Proteome of low-density neutrophils from human blood after surgery [1-206 of 3094]

Blood was drawn after surgery from patients in a cohort studied for the systemic inflammatory response that surgery can trigger. Low-density neutrophils, which appear in the mononuclear layer of a density gradient, were collected from that layer. Such cells are expanded in inflammatory states and include immature forms.

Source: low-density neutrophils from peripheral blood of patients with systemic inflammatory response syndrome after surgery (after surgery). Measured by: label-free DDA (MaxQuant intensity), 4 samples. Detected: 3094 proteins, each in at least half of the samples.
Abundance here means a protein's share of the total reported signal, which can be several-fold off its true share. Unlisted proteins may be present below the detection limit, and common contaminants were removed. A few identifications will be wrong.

{"gene": "LTF", "share (ppm)": 46000, "found_in": "4/4"}
{"gene": "MPO", "share (ppm)": 38000, "found_in": "4/4"}
{"gene": "ACTG1", "share (ppm)": 28000, "found_in": "4/4"}
{"gene": "CTSG", "share (ppm)": 23000, "found_in": "4/4"}
{"gene": "MYH9", "share (ppm)": 19000, "found_in": "4/4"}
{"gene": "LCP1", "share (ppm)": 16000, "found_in": "4/4"}
{"gene": "PKM", "share (ppm)": 13000, "found_in": "4/4"}
{"gene": "ANXA1", "share (ppm)": 12000, "found_in": "4/4"}
{"gene": "H2BC13/H2BC14/H2BC15/…", "share (ppm)": 11000, "found_in": "4/4"}
{"gene": "VIM", "share (ppm)": 10000, "found_in": "4/4"}
{"gene": "SERPINB1", "share (ppm)": 10000, "found_in": "4/4"}
{"gene": "S100A9", "share (ppm)": 9600, "found_in": "4/4"}
{"gene": "ENO1", "share (ppm)": 9400, "found_in": "4/4"}
{"gene": "FLNA", "share (ppm)": 9300, "found_in": "4/4"}
{"gene": "ELANE", "share (ppm)": 9000, "found_in": "4/4"}
{"gene": "PFN1", "share (ppm)": 9000, "found_in": "4/4"}
{"gene": "DEFA3/DEFA1", "share (ppm)": 9000, "found_in": "4/4"}
{"gene": "S100A8", "share (ppm)": 8800, "found_in": "4/4"}
{"gene": "CFL1", "share (ppm)": 8800, "found_in": "4/4"}
{"gene": "ANXA3", "share (ppm)": 8600, "found_in": "4/4"}
{"gene": "GAPDH", "share (ppm)": 8500, "found_in": "4/4"}
{"gene": "PRTN3", "share (ppm)": 8000, "found_in": "4/4"}
{"gene": "ACTN1", "share (ppm)": 7900, "found_in": "4/4"}
{"gene": "H4C1", "share (ppm)": 7800, "found_in": "4/4"}
{"gene": "PGK1", "share (ppm)": 7800, "found_in": "4/4"}
{"gene": "P4HB", "share (ppm)": 7700, "found_in": "4/4"}
{"gene": "ANXA6", "share (ppm)": 6700, "found_in": "4/4"}
{"gene": "AZU1", "share (ppm)": 6700, "found_in": "4/4"}
{"gene": "GSN", "share (ppm)": 6500, "found_in": "4/4"}
{"gene": "TKT", "share (ppm)": 6500, "found_in": "4/4"}
{"gene": "LYZ", "share (ppm)": 6400, "found_in": "4/4"}
{"gene": "CAT", "share (ppm)": 6300, "found_in": "4/4"}
{"gene": "LCN2", "share (ppm)": 6200, "found_in": "4/4"}
{"gene": "BPI", "share (ppm)": 6000, "found_in": "4/4"}
{"gene": "MNDA", "share (ppm)": 6000, "found_in": "4/4"}
{"gene": "H3-7", "share (ppm)": 5500, "found_in": "4/4"}
{"gene": "H1-2", "share (ppm)": 5500, "found_in": "4/4"}
{"gene": "H1-5", "share (ppm)": 5200, "found_in": "4/4"}
{"gene": "MSN", "share (ppm)": 5000, "found_in": "4/4"}
{"gene": "ARHGDIB", "share (ppm)": 4900, "found_in": "4/4"}
{"gene": "TUBB4B", "share (ppm)": 4900, "found_in": "4/4"}
{"gene": "CORO1A", "share (ppm)": 4800, "found_in": "4/4"}
{"gene": "YWHAZ", "share (ppm)": 4700, "found_in": "4/4"}
{"gene": "GPI", "share (ppm)": 4500, "found_in": "4/4"}
{"gene": "GSTP1", "share (ppm)": 4400, "found_in": "4/4"}
{"gene": "PGD", "share (ppm)": 4300, "found_in": "4/4"}
{"gene": "HSPA1B/HSPA1A", "share (ppm)": 4200, "found_in": "4/4"}
{"gene": "EEF1A1/EEF1A1P5", "share (ppm)": 4100, "found_in": "4/4"}
{"gene": "TLN1", "share (ppm)": 4100, "found_in": "4/4"}
{"gene": "HSP90B1", "share (ppm)": 4000, "found_in": "4/4"}
{"gene": "PPIA", "share (ppm)": 3900, "found_in": "4/4"}
{"gene": "MMP9", "share (ppm)": 3900, "found_in": "4/4"}
{"gene": "LDHA", "share (ppm)": 3900, "found_in": "4/4"}
{"gene": "HSP90AB1", "share (ppm)": 3800, "found_in": "4/4"}
{"gene": "LTA4H", "share (ppm)": 3700, "found_in": "4/4"}
{"gene": "HSPA8", "share (ppm)": 3700, "found_in": "4/4"}
{"gene": "CAMP", "share (ppm)": 3600, "found_in": "4/4"}
{"gene": "TUBA1B", "share (ppm)": 3600, "found_in": "4/4"}
{"gene": "H3C15", "share (ppm)": 3500, "found_in": "4/4"}
{"gene": "ITGAM", "share (ppm)": 3400, "found_in": "4/4"}
{"gene": "CAP1", "share (ppm)": 3300, "found_in": "4/4"}
{"gene": "ACTR3", "share (ppm)": 3300, "found_in": "4/4"}
{"gene": "G6PD", "share (ppm)": 3300, "found_in": "4/4"}
{"gene": "GCA", "share (ppm)": 3100, "found_in": "4/4"}
{"gene": "PYGL", "share (ppm)": 3000, "found_in": "4/4"}
{"gene": "MYL12A/MYL12B/MYL9", "share (ppm)": 2900, "found_in": "4/4"}
{"gene": "ALDOA", "share (ppm)": 2800, "found_in": "4/4"}
{"gene": "ACTN4", "share (ppm)": 2800, "found_in": "4/4"}
{"gene": "H2AC6/H2AC25/H2AC4", "share (ppm)": 2800, "found_in": "4/4"}
{"gene": "LMNB1", "share (ppm)": 2700, "found_in": "4/4"}
{"gene": "IQGAP1", "share (ppm)": 2700, "found_in": "4/4"}
{"gene": "ITGB2", "share (ppm)": 2700, "found_in": "4/4"}
{"gene": "PDIA3", "share (ppm)": 2600, "found_in": "4/4"}
{"gene": "EEF2", "share (ppm)": 2600, "found_in": "4/4"}
{"gene": "VCL", "share (ppm)": 2600, "found_in": "4/4"}
{"gene": "TPM3", "share (ppm)": 2500, "found_in": "4/4"}
{"gene": "CLTC", "share (ppm)": 2400, "found_in": "4/4"}
{"gene": "SPTAN1", "share (ppm)": 2400, "found_in": "4/4"}
{"gene": "H2BC21/H2BC3/H2BC17/…", "share (ppm)": 2400, "found_in": "4/4"}
{"gene": "HSPA5", "share (ppm)": 2400, "found_in": "4/4"}
{"gene": "CALR", "share (ppm)": 2400, "found_in": "4/4"}
{"gene": "HP/HPR", "share (ppm)": 2300, "found_in": "4/4"}
{"gene": "ARPC2", "share (ppm)": 2300, "found_in": "4/4"}
{"gene": "RNASE3", "share (ppm)": 2300, "found_in": "4/4"}
{"gene": "MYL6", "share (ppm)": 2300, "found_in": "4/4"}
{"gene": "TPI1", "share (ppm)": 2200, "found_in": "4/4"}
{"gene": "CANX", "share (ppm)": 2200, "found_in": "4/4"}
{"gene": "TALDO1", "share (ppm)": 2200, "found_in": "4/4"}
{"gene": "ARPC1B", "share (ppm)": 2100, "found_in": "4/4"}
{"gene": "SPTBN1", "share (ppm)": 2100, "found_in": "4/4"}
{"gene": "HNRNPA2B1", "share (ppm)": 2100, "found_in": "4/4"}
{"gene": "GDI2", "share (ppm)": 2100, "found_in": "4/4"}
{"gene": "CLIC1", "share (ppm)": 2000, "found_in": "4/4"}
{"gene": "STOM", "share (ppm)": 2000, "found_in": "4/4"}
{"gene": "ATP5F1B", "share (ppm)": 2000, "found_in": "4/4"}
{"gene": "MMP8", "share (ppm)": 2000, "found_in": "4/4"}
{"gene": "CPNE3", "share (ppm)": 2000, "found_in": "4/4"}
{"gene": "ACTC1/ACTA1", "share (ppm)": 1900, "found_in": "4/4"}
{"gene": "WDR1", "share (ppm)": 1900, "found_in": "4/4"}
{"gene": "RAC2", "share (ppm)": 1800, "found_in": "4/4"}
{"gene": "GNAI2", "share (ppm)": 1700, "found_in": "4/4"}
{"gene": "ACTR2", "share (ppm)": 1700, "found_in": "4/4"}
{"gene": "PRDX5", "share (ppm)": 1600, "found_in": "4/4"}
{"gene": "CALM2", "share (ppm)": 1600, "found_in": "4/4"}
{"gene": "OLFM4", "share (ppm)": 1600, "found_in": "4/4"}
{"gene": "UBA1", "share (ppm)": 1600, "found_in": "4/4"}
{"gene": "HK3", "share (ppm)": 1600, "found_in": "4/4"}
{"gene": "CAPZB", "share (ppm)": 1600, "found_in": "4/4"}
{"gene": "PNP", "share (ppm)": 1600, "found_in": "4/4"}
{"gene": "RNH1", "share (ppm)": 1500, "found_in": "4/4"}
{"gene": "ATP5F1A", "share (ppm)": 1500, "found_in": "4/4"}
{"gene": "HNRNPD", "share (ppm)": 1500, "found_in": "4/4"}
{"gene": "TUBB", "share (ppm)": 1500, "found_in": "4/4"}
{"gene": "ANXA11", "share (ppm)": 1500, "found_in": "4/4"}
{"gene": "PADI4", "share (ppm)": 1500, "found_in": "4/4"}
{"gene": "PGAM1", "share (ppm)": 1500, "found_in": "4/4"}
{"gene": "HMGB1", "share (ppm)": 1500, "found_in": "4/4"}
{"gene": "IRAG2", "share (ppm)": 1400, "found_in": "4/4"}
{"gene": "PPIB", "share (ppm)": 1400, "found_in": "4/4"}
{"gene": "PTPRC", "share (ppm)": 1400, "found_in": "4/4"}
{"gene": "APMAP", "share (ppm)": 1400, "found_in": "4/4"}
{"gene": "CAPZA1", "share (ppm)": 1400, "found_in": "4/4"}
{"gene": "VCP", "share (ppm)": 1400, "found_in": "4/4"}
{"gene": "NCL", "share (ppm)": 1400, "found_in": "4/4"}
{"gene": "HNRNPK", "share (ppm)": 1400, "found_in": "4/4"}
{"gene": "HSP90AA1", "share (ppm)": 1400, "found_in": "4/4"}
{"gene": "HMGB2", "share (ppm)": 1300, "found_in": "4/4"}
{"gene": "CAPG", "share (ppm)": 1300, "found_in": "4/4"}
{"gene": "ANXA5", "share (ppm)": 1300, "found_in": "4/4"}
{"gene": "PRKDC", "share (ppm)": 1300, "found_in": "4/4"}
{"gene": "HNRNPU", "share (ppm)": 1300, "found_in": "4/4"}
{"gene": "MDH2", "share (ppm)": 1300, "found_in": "4/4"}
{"gene": "RPS27A", "share (ppm)": 1300, "found_in": "4/4"}
{"gene": "CYBB", "share (ppm)": 1300, "found_in": "4/4"}
{"gene": "FERMT3", "share (ppm)": 1300, "found_in": "4/4"}
{"gene": "IDH2", "share (ppm)": 1200, "found_in": "4/4"}
{"gene": "PTPN6", "share (ppm)": 1200, "found_in": "4/4"}
{"gene": "MYO1F", "share (ppm)": 1200, "found_in": "4/4"}
{"gene": "RAB7A", "share (ppm)": 1200, "found_in": "4/4"}
{"gene": "GANAB", "share (ppm)": 1200, "found_in": "4/4"}
{"gene": "EFHD2", "share (ppm)": 1200, "found_in": "4/4"}
{"gene": "HNRNPA1/HNRNPA1L2", "share (ppm)": 1200, "found_in": "4/4"}
{"gene": "ANXA4", "share (ppm)": 1100, "found_in": "4/4"}
{"gene": "PSAP", "share (ppm)": 1100, "found_in": "4/4"}
{"gene": "XRCC6", "share (ppm)": 1100, "found_in": "4/4"}
{"gene": "TXN", "share (ppm)": 1100, "found_in": "4/4"}
{"gene": "ARPC4", "share (ppm)": 1100, "found_in": "4/4"}
{"gene": "YWHAB", "share (ppm)": 1100, "found_in": "4/4"}
{"gene": "YWHAE", "share (ppm)": 1100, "found_in": "4/4"}
{"gene": "PDCD6IP", "share (ppm)": 1100, "found_in": "4/4"}
{"gene": "HNRNPA3", "share (ppm)": 1100, "found_in": "4/4"}
{"gene": "HADHA", "share (ppm)": 1100, "found_in": "4/4"}
{"gene": "UGP2", "share (ppm)": 1000, "found_in": "4/4"}
{"gene": "HIVEP3", "share (ppm)": 1000, "found_in": "2/4"}
{"gene": "RPS3", "share (ppm)": 1000, "found_in": "4/4"}
{"gene": "VAT1", "share (ppm)": 1000, "found_in": "4/4"}
{"gene": "RACK1", "share (ppm)": 1000, "found_in": "4/4"}
{"gene": "SND1", "share (ppm)": 1000, "found_in": "4/4"}
{"gene": "NME2", "share (ppm)": 990, "found_in": "4/4"}
{"gene": "RHOA/RHOC", "share (ppm)": 990, "found_in": "4/4"}
{"gene": "DDX39B", "share (ppm)": 990, "found_in": "4/4"}
{"gene": "DDX17", "share (ppm)": 980, "found_in": "4/4"}
{"gene": "EIF4A1", "share (ppm)": 980, "found_in": "4/4"}
{"gene": "HSPD1", "share (ppm)": 980, "found_in": "4/4"}
{"gene": "LDHB", "share (ppm)": 980, "found_in": "4/4"}
{"gene": "RAN", "share (ppm)": 980, "found_in": "4/4"}
{"gene": "DYSF", "share (ppm)": 960, "found_in": "4/4"}
{"gene": "PDIA6", "share (ppm)": 950, "found_in": "4/4"}
{"gene": "EHD1", "share (ppm)": 950, "found_in": "4/4"}
{"gene": "ARPC3", "share (ppm)": 950, "found_in": "4/4"}
{"gene": "DYNC1H1", "share (ppm)": 940, "found_in": "4/4"}
{"gene": "RPL4", "share (ppm)": 940, "found_in": "4/4"}
{"gene": "HNRNPC", "share (ppm)": 940, "found_in": "4/4"}
{"gene": "ANP32A", "share (ppm)": 940, "found_in": "4/4"}
{"gene": "MACROH2A1", "share (ppm)": 940, "found_in": "4/4"}
{"gene": "NPM1", "share (ppm)": 930, "found_in": "4/4"}
{"gene": "ANXA2/ANXA2P2", "share (ppm)": 930, "found_in": "4/4"}
{"gene": "PDIA4", "share (ppm)": 920, "found_in": "4/4"}
{"gene": "CAPN1", "share (ppm)": 900, "found_in": "4/4"}
{"gene": "RNASE2", "share (ppm)": 900, "found_in": "4/4"}
{"gene": "PGLYRP1", "share (ppm)": 890, "found_in": "4/4"}
{"gene": "PRDX6", "share (ppm)": 890, "found_in": "4/4"}
{"gene": "PSME1", "share (ppm)": 890, "found_in": "4/4"}
{"gene": "PGM1", "share (ppm)": 880, "found_in": "4/4"}
{"gene": "S100P", "share (ppm)": 870, "found_in": "4/4"}
{"gene": "HNRNPM", "share (ppm)": 860, "found_in": "4/4"}
{"gene": "GSTO1", "share (ppm)": 860, "found_in": "4/4"}
{"gene": "RPSA", "share (ppm)": 840, "found_in": "4/4"}
{"gene": "PARK7", "share (ppm)": 840, "found_in": "4/4"}
{"gene": "RPS3A", "share (ppm)": 820, "found_in": "4/4"}
{"gene": "PCBP1", "share (ppm)": 810, "found_in": "4/4"}
{"gene": "RPL7", "share (ppm)": 810, "found_in": "4/4"}
{"gene": "CNN2", "share (ppm)": 810, "found_in": "4/4"}
{"gene": "ADSS2", "share (ppm)": 800, "found_in": "4/4"}
{"gene": "YWHAH", "share (ppm)": 800, "found_in": "4/4"}
{"gene": "GNB1", "share (ppm)": 800, "found_in": "4/4"}
{"gene": "ARPC5", "share (ppm)": 780, "found_in": "4/4"}
{"gene": "XRCC5", "share (ppm)": 780, "found_in": "4/4"}
{"gene": "ARG1", "share (ppm)": 780, "found_in": "4/4"}
{"gene": "AK2", "share (ppm)": 770, "found_in": "4/4"}
{"gene": "COTL1", "share (ppm)": 770, "found_in": "4/4"}
{"gene": "AMPD3", "share (ppm)": 760, "found_in": "4/4"}
{"gene": "VASP", "share (ppm)": 760, "found_in": "4/4"}
{"gene": "NCF1/NCF1B/NCF1C", "share (ppm)": 750, "found_in": "4/4"}
{"gene": "RPS9", "share (ppm)": 740, "found_in": "4/4"}
{"gene": "RPN1", "share (ppm)": 740, "found_in": "4/4"}

Granule proteins dominate: lactotransferrin, myeloperoxidase, cathepsin G, neutrophil elastase, defensins and proteinase 3 are all near the top. Protein disulfide-isomerase and endoplasmin also rank among the most abundant proteins.